== TG 18:1_19:0_20:3 ==

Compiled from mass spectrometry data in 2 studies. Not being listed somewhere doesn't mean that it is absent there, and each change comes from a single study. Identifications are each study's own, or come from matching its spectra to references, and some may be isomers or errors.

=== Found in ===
- liver (Mus musculus)	1 study
- liver tumor (Mus musculus)	1 study
- mPDAC1 cells (Mus musculus)	1 study
- pancreatic cancer cells (Mus musculus)	1 study

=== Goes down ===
- KrasG12D; Trp53-null mouse pancreatic ductal adenocarcinoma cells (mPDAC1) cultured in RPMI-1640 | lipid-depleted vs lipid-replete serum, in RPMI | 8-fold (n=3)
- KrasG12D; Trp53-null mouse pancreatic ductal adenocarcinoma cells (mPDAC1) cultured in TIFM | lipid-depleted vs lipid-replete serum, in TIFM | 12-fold (n=3)
- KrasG12D; Trp53-null mouse pancreatic ductal adenocarcinoma cells (mPDAC1) cultured in TIFM supplemented with 1.149 mM arginine | lipid-depleted vs lipid-replete serum, in TIFM + arginine | 2.2-fold (n=3)